# CTHT_0035830 Signal peptidase complex catalytic subunit SEC11 in Chaetomium thermophilum

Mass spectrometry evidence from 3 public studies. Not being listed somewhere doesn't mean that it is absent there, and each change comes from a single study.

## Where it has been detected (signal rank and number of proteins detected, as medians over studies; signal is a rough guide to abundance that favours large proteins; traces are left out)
• mycelium — no. 1700 of 3700 (1 study)
• cultured cells — no. 3000 of 5000 (1 study)

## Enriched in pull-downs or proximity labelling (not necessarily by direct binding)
• SND3-TwinStrep/CCDC47-FLAG pull-down vs wild-type control pull-down — anti-FLAG pull-downs from Chaetomium thermophilum membranes — 2.8x (n=4)